## VIT_03s0088g00710 (SCP domain-containing protein) in Vitis vinifera

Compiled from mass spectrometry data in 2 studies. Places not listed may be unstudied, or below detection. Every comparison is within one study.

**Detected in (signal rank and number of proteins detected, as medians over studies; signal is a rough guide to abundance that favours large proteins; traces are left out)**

- berry skin (Vitis vinifera with Vitis berlandieri with Vitis riparia); rank 380 of 1000 (1 study)
- berry skin; rank 500 of 1000 (1 study)
- leaf (Vitis vinifera with Grapevine red blotch virus); rank 1300 of 2400 (1 study)